**Secreted proteins of Fbn1 G234D homozygous versus wild-type mouse fibroblasts**

Fibrillin-1 forms the microfibrils that scaffold elastic fibres in skin and other pliable tissues. Some of its mutations cause Marfan syndrome and others cause scleroderma-like skin thickening. Here fibroblasts from mice homozygous for a Gly234Asp substitution in the hybrid-1 domain of fibrillin-1, modelling a variant found in familial aortic dissection, were compared with wild-type fibroblasts by analysing the proteins they release into culture medium.

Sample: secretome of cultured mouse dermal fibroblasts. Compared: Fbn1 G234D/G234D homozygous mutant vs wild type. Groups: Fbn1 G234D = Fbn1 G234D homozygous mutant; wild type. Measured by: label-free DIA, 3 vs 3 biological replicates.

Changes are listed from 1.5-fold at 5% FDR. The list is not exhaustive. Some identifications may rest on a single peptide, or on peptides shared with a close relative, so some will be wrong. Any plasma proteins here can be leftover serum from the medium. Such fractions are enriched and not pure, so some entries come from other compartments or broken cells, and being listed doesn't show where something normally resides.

Of 2295 proteins tested, 31 were higher and 4 lower in “Fbn1 G234D” than in “wild type”.

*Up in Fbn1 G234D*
Lum (Lumican) [P51885]: 3.7x, 3/3 agree; Mfap4 (Microfibril-associated glycoprotein 4) [Q9D1H9]: 3.4x, 3/3 agree; Ccn3 (CCN family member 3) [Q64299]: 3x, 3/3 agree; Nid2 (Nidogen-2) [O88322]: 2.7x, 3/3 agree; Pcsk9 (Proprotein convertase subtilisin/kexin type 9) [Q80W65]: 2.6x, 3/3 agree; Col11a1 (Collagen alpha-1(XI) chain) [Q61245]: 2.4x, 3/3 agree; Tgfbi (Transforming growth factor-beta-induced protein ig-h3) [P82198]: 2.2x, 3/3 agree; Fbn2 (Fibrillin-2) [Q61555]: 2.2x, 3/3 agree; Ptx3 (Pentraxin-related protein PTX3) [P48759]: 2.2x, 3/3 agree; Dcn (Decorin) [P28654]: 2.1x, 3/3 agree; Gpx3 (Glutathione peroxidase 3) [P46412]: 2.1x, 3/3 agree; Hmgb1 (High mobility group protein B1) [P63158]: 2x, 3/3 agree; H4c1 (Histone H4) [P62806]: 2x, 3/3 agree; Mfap5 (Microfibrillar-associated protein 5) [Q9QZJ6]: 2x, 3/3 agree; Ogn (Mimecan) [Q62000]: 2x, 3/3 agree; C1s1 (Complement C1s-1 subcomponent) [Q8CG14]: 2x, 3/3 agree; Vegfd (Vascular endothelial growth factor D) [P97946]: 2x, 3/3 agree; Pdgfrl (Platelet-derived growth factor receptor-like protein) [Q6PE55]: 2x, 3/3 agree; H3-3a/H3-5/H3c2/… (Histone H3.3) [P84244]: 1.9x, 3/3 agree; Mfap2 (Microfibrillar-associated protein 2) [P55002]: 1.8x, 3/3 agree; Igf1 (Insulin-like growth factor 1) [P05017]: 1.8x, 3/3 agree; Itm2a (Integral membrane protein 2A) [Q61500]: 1.8x, 3/3 agree; Loxl1 (Lysyl oxidase homolog 1) [P97873]: 1.7x, 3/3 agree; Matn2 (Matrilin-2) [O08746]: 1.7x, 3/3 agree; Pxdn (Peroxidasin homolog) [Q3UQ28]: 1.7x, 3/3 agree; Lamb2 (Laminin subunit beta-2) [Q61292]: 1.6x, 3/3 agree.
Igfbp4 (Insulin-like growth factor-binding protein 4) [P47879]: 1.6x, 3/3 agree; Aspn (Asporin) [Q99MQ4]: 1.6x, 3/3 agree; Fbln1 (Fibulin-1) [Q08879]: 1.6x, 3/3 agree; Emilin1 (EMILIN-1) [Q99K41]: 1.5x, 3/3 agree.

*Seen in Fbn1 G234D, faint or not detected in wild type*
Lypla2 (Acyl-protein thioesterase 2) [Q9WTL7]: 3/3 replicates.

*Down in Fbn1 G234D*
Ass1 (Argininosuccinate synthase) [P16460]: 1.8x, 3/3 agree; Fbn1 (Fibrillin-1) [Q61554]: 1.7x, 3/3 agree; Glmp (Glycosylated lysosomal membrane protein) [Q9JHJ3]: 1.7x, 3/3 agree; Ccl2 (C-C motif chemokine 2) [P10148]: 1.6x, 3/3 agree.

Fibrillin-1 itself is lower in the mutant medium, while several microfibril-associated proteins (Mfap2, Mfap4, Mfap5, fibrillin-2, Loxl1) and small leucine-rich proteoglycans (lumican, decorin, mimecan, asporin) are higher. Histones and Hmgb1 are also higher, which may reflect more nuclear material released from cells rather than active secretion.